Gallus gallus LEO1, RNA polymerase-associated protein LEO1

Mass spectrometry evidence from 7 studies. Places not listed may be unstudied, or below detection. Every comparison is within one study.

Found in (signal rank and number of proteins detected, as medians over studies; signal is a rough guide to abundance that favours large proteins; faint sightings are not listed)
* chondrogenic micromass culture — rank 1500 of 5900 (1 study)
* DT40 cells — rank 2000 of 5100 (2 studies, 1700 to 2300)
* bursa of Fabricius (Gallus gallus with Reticuloendotheliosis virus) — rank 2300 of 5600 (1 study)
* midbrain — rank 2500 of 5800 (1 study)

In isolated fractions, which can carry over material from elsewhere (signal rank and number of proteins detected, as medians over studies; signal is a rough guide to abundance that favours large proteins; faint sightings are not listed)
* DT40 cells, chromatin — rank 480 of 4200 (1 study)

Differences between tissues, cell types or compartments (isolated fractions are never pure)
* Gallus gallus embryo cells | migrasomes (collagen) vs cell body | 1.9x lower (n=3)
* Gallus gallus embryo cells | migrasomes (trypsin) vs cell body | 1.6x lower (n=2)

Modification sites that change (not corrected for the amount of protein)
* S209 phosphorylation (A0A1D5PHE8): chicken embryos (blastoderm) | diapause (cold storage at 16 °C for about a week) vs fresh | 1.5x lower (n=3)
* S209 phosphorylation (A0A1D5PHE8): chicken embryos (blastoderm) | 4 h incubation at 37.8 °C vs diapause | 1.4x higher (n=3)
* S235+S243 phosphorylation (A0A1D5PHE8): chicken embryos (blastoderm) | 4 h incubation at 37.8 °C vs diapause | 1.3x higher (n=3)
* S649 phosphorylation (A0A1D5PHE8): chicken embryos (blastoderm) | 4 h incubation at 37.8 °C vs diapause | 1.3x lower (n=3)
* T620+S621 phosphorylation (A0A1D5PHE8): chicken embryos (blastoderm) | cold storage at 16 °C for 1 day vs fresh | 1.3x lower (n=3)
* T620+S621 phosphorylation (A0A1D5PHE8): chicken embryos (blastoderm) | diapause (cold storage at 16 °C for about a week) vs fresh | 1.4x lower (n=3)
* T620+S621 phosphorylation (A0A1D5PHE8): chicken embryos (blastoderm) | 4 h incubation at 37.8 °C vs diapause | 1.8x higher (n=3)